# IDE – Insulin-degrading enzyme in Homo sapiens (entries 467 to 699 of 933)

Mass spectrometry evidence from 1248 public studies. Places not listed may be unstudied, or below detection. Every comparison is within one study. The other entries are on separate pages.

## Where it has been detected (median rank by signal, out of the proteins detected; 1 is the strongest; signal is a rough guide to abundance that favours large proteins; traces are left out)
• C-33 A cells; #870 of 1400 (1 study)
• Tig120 fibroblasts; #1400 of 3500 (1 study)
• pancreatic cancer cells; #1900 of 6300 (3 studies, 1400 to 2100)
• breast; #1800 of 5900 (3 studies, 1700 to 2400)
• WM-266-4 cells; #1200 of 2500 (1 study)
• nasal secretions; #880 of 1400 (1 study)
• peripheral blood mononuclear cells; #1800 of 6100 (4 studies, 1200 to 2600)
• HPB-ALL cells; #1300 of 3200 (1 study)
• trophoblast stem cells; #1700 of 5200 (2 studies, 1200 to 2200)
• HCC1937 cells; #1500 of 4100 (1 study)
• left ventricle myocardium; #1200 of 2700 (2 studies, 850 to 1600)
• HT-1080 cells; #1700 of 5000 (5 studies, 1200 to 2700)
• triple-negative breast cancer cells; #1100 of 2300 (1 study)
• NCI-H1650 cells; #1400 of 3300 (1 study)
• neuroepithelial stem cells; #1400 of 3200 (1 study)
• 143B cells; #1600 of 4500 (1 study)
• MOLT-4 cells; #1800 of 5600 (2 studies, 1200 to 2400)
• PEER cells; #1400 of 3400 (1 study)
• T-ALL cells; #2100 of 7500 (1 study)
• OCI cells; #1300 of 2900 (1 study)
• LPS141 cells; #2000 of 6600 (1 study)
• activated CD4+ T cells; #1400 of 3400 (1 study)
• ChiPS4 cells; #1500 of 3900 (1 study)
• colorectal cancer organoids; #1900 of 6200 (3 studies, 400 to 2200)
• granulosa cells; #1500 of 4000 (4 studies, 1400 to 1600)
• intestinal organoid monolayers (Homo sapiens with microbial community); #1900 of 6300 (1 study)
• CD8+ T cells; #1300 of 2900 (1 study)
• SK-MEL-147 cells; #2200 of 8000 (1 study)
• bronchoalveolar lavage fluid; #1400 of 3200 (2 studies, 800 to 2000)
• Expi293F cells; #1400 of 3400 (1 study)
• KCNR cells; #2300 of 8700 (1 study)
• 22Rv1 cells; #1800 of 5200 (7 studies, 1100 to 2400)
• differentiated neural progenitor cells; #1900 of 5900 (1 study)
• RCC4 cells; #2000 of 6300 (1 study)
• bone marrow stromal stem cells; #1500 of 3700 (1 study)
• Huh7 xenograft tumor (Homo sapiens with Mus musculus); #1600 of 4400 (1 study)
• Patu-T cells; #1300 of 2800 (1 study)
• skeletal muscle; #1300 of 2800 (10 studies, middle half 1300 to 1500)
• pancreatic tumor epithelium; #1400 of 3200 (1 study)
• gingival fibroblasts (Homo sapiens with Human alphaherpesvirus 1); #1800 of 5200 (1 study)
• IMR-90 cells; #2100 of 7500 (1 study)
• pancreatic ductal adenocarcinoma xenograft (Homo sapiens with Mus musculus); #1300 of 2800 (1 study)
• hCMEC/D3 cells; #1800 of 5500 (2 studies, 910 to 2800)
• KM12C cells; #2000 of 6800 (1 study)
• A431/CCKBR cells; #1500 of 3500 (1 study)
• hepatocytes; #1600 of 4100 (7 studies, 1500 to 2500)
• mammary xenograft tumor (Homo sapiens with Mus musculus); #2300 of 8100 (1 study)
• mature monocyte-derived dendritic cells (Homo sapiens with human herpesvirus 1); #1500 of 3800 (1 study)
• mature monocyte-derived dendritic cells (Homo sapiens with human herpesvirus 2); #1600 of 3800 (1 study)
• H292 cells; #1000 of 1700 (1 study)
• KARPAS-45 cells; #1500 of 3400 (1 study)
• aortic smooth muscle cells; #1800 of 5300 (1 study)
• H4 neuroglioma cells; #1500 of 3500 (1 study)
• cytotrophoblast progenitor cells; #1400 of 2900 (1 study)
• induced neurons; #1900 of 5900 (5 studies, 1300 to 2700)
• temporal artery; #1600 of 4200 (1 study)
• IMR-32 cells; #1400 of 3200 (1 study)
• epithelial cells; #1400 of 2900 (1 study)
• SK-HEP-1 cells; #1500 of 3600 (1 study)
• AML cells; #2000 of 5800 (4 studies, 250 to 3800)
• SK-BR-3 cells; #1900 of 5600 (3 studies, 880 to 2300)
• cultured adipocytes; #2000 of 6000 (1 study)
• primary hepatocytes; #1900 of 5400 (2 studies, 1800 to 2000)
• SU.86.86 cells; #2300 of 7900 (1 study)
• placenta; #1300 of 2500 (1 study)
• glomerulus; #1200 of 2300 (2 studies, 220 to 2300)
• monocyte-derived mature dendritic cells; #1600 of 3900 (1 study)
• BT12 cells; #1300 of 2400 (1 study)
• lung microvascular endothelial cells; #1800 of 4600 (1 study)
• RERF-LC-KJ cells; #1500 of 3300 (1 study)
• C3A cells; #1500 of 3400 (1 study)
• A431 cells; #2100 of 6200 (4 studies, 1200 to 3300)
• iPSC-derived dopaminergic neurons; #2500 of 8800 (1 study)
• thrombus; #1100 of 1800 (2 studies, 820 to 1400)
• midbrain organoids; #2100 of 6300 (1 study)
• ovarian carcinoma; #1800 of 4400 (1 study)
• interventricular septum; #2000 of 5400 (1 study)
• NLF cells; #1600 of 3600 (1 study)
• HFF-1 cells (Homo sapiens with Monkeypox virus); #1500 of 3000 (1 study)
• C1R cells; #1300 of 2200 (1 study)
• peripheral blood leukocytes; #1700 of 4100 (1 study)
• cardiac microtissue; #1500 of 3300 (1 study)
• 3D bone model; #1600 of 3300 (1 study)
• LX-2 cells; #2300 of 7300 (2 studies, 1900 to 2700)
• jejunal mucosa; #2200 of 6400 (1 study)
• stem cell-derived cardiomyocyte aggregates; #1700 of 4000 (1 study)
• leukemic stem/progenitor cells; #2400 of 7800 (1 study)
• fibroblasts (Homo sapiens with Human betaherpesvirus 5); #2200 of 6900 (1 study)
• 786-O cells; #1200 of 1900 (2 studies, 1100 to 1300)
• iPSC-derived astrocytes; #2200 of 6800 (4 studies, 2100 to 2400)
• lung adenocarcinoma cells; #2300 of 7100 (2 studies, 2100 to 2400)
• monocyte-derived mature dendritic cells (Homo sapiens with Human alphaherpesvirus 2); #1700 of 3900 (1 study)
• SK-MEL-2 cells; #2200 of 6600 (1 study)
• valve interstitial cells; #2400 of 7600 (1 study)
• AC16 cells; #2200 of 6500 (2 studies, 1800 to 2600)
• medulloblastoma tumor; #2500 of 8300 (1 study)
• ERα-CALUX cells; #1900 of 4700 (1 study)
• pheochromocytoma cells; #1700 of 3600 (1 study)
• ALL-SIL cells; #1600 of 3300 (1 study)
• cardiac fibroblasts; #1600 of 3200 (2 studies, 1300 to 1800)
• lung tumor; #1900 of 4700 (5 studies, 1300 to 2400)
• skin fibroblasts; #1800 of 4300 (8 studies, middle half 1500 to 2200)
• induced hepatocytes; #2100 of 5900 (1 study)
• Burkitt lymphoma tumor; #1900 of 4900 (1 study)
• vertebra; #2100 of 5700 (1 study)
• foreskin fibroblasts; #1500 of 3000 (3 studies, 1100 to 1800)
• coronary artery smooth muscle cells; #1700 of 3600 (2 studies, 1200 to 2100)
• CD4+CCR6+ T cells; #2000 of 5000 (1 study)
• pelvis; #2100 of 5400 (1 study)
• H1944 cells; #1500 of 2700 (1 study)
• DKFZ-BT40 cells; #2100 of 5600 (1 study)
• platelets; #1700 of 3500 (4 studies, 1000 to 2000)
• iPSC-derived midbrain progenitor cells; #2300 of 6700 (1 study)
• QBI-293 cells; #2400 of 7000 (1 study)
• macrophages; #1700 of 3600 (2 studies, 1500 to 1900)
• BeWo b30 cells; #1800 of 4000 (1 study)
• AML blasts; #2200 of 5800 (2 studies, 1500 to 2800)
• mature monocyte-derived dendritic cells; #1800 of 3800 (1 study)
• colon mucosa; #1800 of 3700 (4 studies, 1600 to 1800)
• lung; #2200 of 5800 (5 studies, 1500 to 2800)
• bone marrow mesenchymal progenitor cells; #1700 of 3500 (1 study)
• monocyte-derived mature dendritic cells (Homo sapiens with Human alphaherpesvirus 1); #1800 of 3900 (1 study)
• HEK293T cells (Homo sapiens with Severe acute respiratory syndrome coronavirus 2); #2100 of 5200 (1 study)
• myoblasts; #1700 of 3400 (1 study)
• soleus muscle; #2000 of 4700 (2 studies, 1100 to 2900)
• HK-2 cells; #2000 of 4600 (2 studies, 1300 to 2700)
• skin-derived mast cells; #1900 of 4100 (1 study)
• telencephalic organoids; #2200 of 5900 (1 study)
• DKFZ-BT66 cells; #2200 of 5700 (1 study)
• SK-N-SH cells (Homo sapiens with Severe acute respiratory syndrome coronavirus 2); #2000 of 4600 (1 study)
• astrocytes; #2000 of 4800 (2 studies, 1600 to 2500)
• nasal mucosa; #1800 of 4000 (1 study)
• HMEC-1 cells; #1700 of 3300 (1 study)
• medulloblastoma; #2600 of 7700 (2 studies, 2400 to 2700)
• anterior lens capsule; #2200 of 5500 (1 study)
• OMM2.5 cells; #1700 of 3400 (1 study)
• exocrine pancreas parenchyma; #1500 of 2500 (1 study)
• carotid artery; #1400 of 2200 (1 study)
• monocyte-derived macrophages; #2200 of 5700 (7 studies, 1300 to 3100)
• heart; #2000 of 4300 (2 studies, 1800 to 2100)
• meibomian gland carcinoma cells; #1800 of 3800 (1 study)
• H1975 cells; #1600 of 3000 (1 study)
• muscle-tendon tissue; #1600 of 3000 (1 study)
• skeletal muscle myotubes; #1700 of 3400 (2 studies, 1600 to 1800)
• CD4+ T cells; #2600 of 7700 (2 studies, 1500 to 3700)
• thyroid; #1300 of 1900 (1 study)
• breast tumor; #1900 of 4100 (7 studies, 240 to 2500)
• prostate; #2000 of 4700 (2 studies, 1700 to 2400)
• hepatocyte spheroids; #1700 of 3200 (3 studies, 1500 to 1700)
• SK-N-BE(2)-C cells; #2100 of 4700 (1 study)
• intrahepatic cholangiocarcinoma cell lines; #1600 of 2700 (1 study)
• keratinocytes; #1900 of 4100 (6 studies, 1100 to 2200)
• SK-N-SH cells (Homo sapiens with West Nile virus); #1700 of 3200 (1 study)
• myoblasts (Homo sapiens with Zika virus); #1700 of 3300 (1 study)
• memory T cells; #2300 of 5500 (1 study)
• Merkel cell carcinoma xenograft tumor (Homo sapiens with Mus musculus); #3200 of 11000 (1 study)
• thymus; #1700 of 3100 (1 study)
• RD cells (Homo sapiens with Enterovirus A71); #1600 of 2600 (1 study)
• PEO1 cells; #2500 of 6300 (1 study)
• podocytes; #1600 of 2700 (2 studies, 1500 to 1700)
• pancreatic islets; #2100 of 4700 (3 studies, 1100 to 2300)
• SK-N-SH cells (Homo sapiens with Japanese encephalitis virus); #1800 of 3200 (1 study)
• BT40 cells; #2100 of 4600 (1 study)
• ileum; #1900 of 3500 (1 study)
• KM12 cells; #2300 of 5500 (2 studies, 2200 to 2500)
• P12-ICHIKAWA cells; #1800 of 3300 (1 study)
• thyroid gland; #2000 of 4100 (2 studies, 1700 to 2400)
• colorectal adenoma; #2300 of 5200 (2 studies, 2200 to 2400)
• stem cell-derived islets; #2200 of 4700 (1 study)
• myotubes; #1900 of 3500 (2 studies, 1200 to 2500)
• WaGa cells (Homo sapiens with Merkel cell polyomavirus); #2100 of 4200 (1 study)
• mobilized peripheral blood CD34+ cells; #2900 of 8300 (1 study)
• acute myeloid leukemia cells; #2100 of 4300 (1 study)
• THP-1 cells (Homo sapiens with Mycobacterium marinum); #1800 of 3100 (1 study)
• MKL-1 cells (Homo sapiens with Merkel cell polyomavirus); #2000 of 3900 (1 study)
• prostate tumor orthograft (Homo sapiens with Mus musculus); #1800 of 3000 (1 study)
• esophageal epithelium; #1600 of 2500 (1 study)
• ReN-derived astrocytes; #1600 of 2300 (1 study)
• induced regulatory T cells; #1900 of 3500 (1 study)
• jejunal enterocytes; #2600 of 6200 (1 study)
• SK-N-SH cells; #1900 of 3300 (1 study)
• white matter; #2700 of 6900 (1 study)
• HPAF-II cells; #1700 of 2700 (3 studies, 1300 to 1900)
• SF188 cells; #1700 of 2800 (1 study)
• iPSC-derived cardioids; #2300 of 4600 (1 study)
• prefrontal cortex; #3100 of 8500 (1 study)
• Purkinje cells; #2000 of 3400 (1 study)
• kidney; #2200 of 4200 (4 studies, 1500 to 2800)
• peripheral blood leukemia cells; #2500 of 5600 (3 studies, 2100 to 2600)
• HepaRG cells; #1700 of 2400 (1 study)
• TIG-3 cells; #2800 of 6700 (1 study)
• HMC3 cells; #3100 of 8100 (2 studies, 1200 to 5000)
• cortical organoids; #2400 of 4900 (3 studies, 1100 to 2600)
• WPMY-1 cells; #1900 of 3100 (1 study)
• head and neck squamous cell carcinoma tumor; #3300 of 9200 (1 study)
• 2-cell embryo; #2700 of 6100 (1 study)
• urinary bladder; #2400 of 4600 (1 study)
• imBMEP-A cells; #2100 of 3500 (1 study)
• NBL-S cells; #2200 of 3900 (1 study)
• proximal tubular epithelial cells; #2800 of 6400 (1 study)
• PeTa cells; #2100 of 3700 (1 study)
• QH cells; #2100 of 3500 (1 study)
• SEM cells; #3200 of 8100 (1 study)
• HLE-B3 cells; #2400 of 4600 (1 study)
• teratoma; #2100 of 3400 (1 study)
• right atrial appendage; #2300 of 3900 (1 study)
• hippocampal graft (Homo sapiens with Mus musculus); #3200 of 7600 (1 study)
• differentiated neurons; #2100 of 3200 (1 study)
• oral squamous cell carcinoma; #2500 of 4600 (1 study)
• ECRF24 cells; #2100 of 3300 (1 study)
• olfactory mucosa; #2100 of 3300 (1 study)
• cerebral cortex; #2900 of 6200 (2 studies, 2300 to 3500)
• adipocytes; #2200 of 3700 (2 studies, 1900 to 2600)
• AMO-1 cells; #2700 of 5300 (1 study)
• patient-derived glioblastoma cells; #2400 of 4100 (1 study)
• articular chondrocytes; #3200 of 7200 (1 study)
• brain organoids (Homo sapiens with Oropouche virus); #2700 of 5200 (1 study)
• peripheral blood AML blasts; #2800 of 5500 (1 study)
• brown adipocytes; #2100 of 3100 (1 study)
• skin tumor; #3100 of 6500 (1 study)
• meninges; #2100 of 3100 (1 study)
• blastocyst; #2900 of 5800 (1 study)
• CD34+ bone marrow cells; #2400 of 4100 (1 study)
• iPSC-derived midbrain dopaminergic neurons; #3200 of 6800 (2 studies, 2400 to 3900)
• aortic valve; #2400 of 3800 (1 study)
• endometrium; #2400 of 4000 (1 study)
• rectal cancer; #2500 of 4000 (1 study)
• pancreatic neuroendocrine neoplasm; #3300 of 7000 (1 study)
• substantia nigra; #2900 of 5200 (1 study)
• Ewing sarcoma cells; #3400 of 7300 (1 study)
• HEL cells; #3000 of 5500 (1 study)
• thoracic aorta; #3300 of 6800 (1 study)
• craniopharyngioma; #2900 of 5300 (1 study)